# Chlorocebus sabaeus FARP2 FERM, ARH/RhoGEF and pleckstrin domain protein 2

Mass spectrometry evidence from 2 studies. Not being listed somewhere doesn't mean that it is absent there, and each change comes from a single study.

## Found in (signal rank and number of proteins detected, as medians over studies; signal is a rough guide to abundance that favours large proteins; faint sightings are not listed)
Vero E6 cells (Chlorocebus sabaeus with Severe acute respiratory syndrome coronavirus 2) — #3000 of 6100 (1 study)
Vero E6 cells — #3300 of 6100 (1 study)
COS-7 cells — #5200 of 7900 (1 study)